# Glucuronic acid 1-phosphate

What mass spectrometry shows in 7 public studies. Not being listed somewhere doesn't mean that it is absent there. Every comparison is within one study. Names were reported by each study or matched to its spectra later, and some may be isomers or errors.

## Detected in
• cultured cells (Cryptococcus neoformans): 1 study
• larva (Danio rerio): 1 study
• fibroblasts (Homo sapiens): 1 study
• skeletal muscle (Mus musculus): 1 study
• soft tissue sarcoma (Mus musculus): 1 study
• podocytes (Mus musculus): 1 study
• liver (Mus musculus): 1 study
• right atrium (Rattus norvegicus): 1 study

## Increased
• 20 mM phosphate vs low phosphate, both iron-replete, 6 h [Cryptococcus neoformans H99 cells grown in liquid culture]: 19x (n=4)
• 20 mM phosphate vs low phosphate, both low-iron, 6 h [Cryptococcus neoformans H99 cells grown in liquid culture]: 47x (n=4)
• CID661578 (10 µM, 24 h) vs DMSO [whole 5 dpf zebrafish larvae (pools of 10)]: 5.6x (n=6)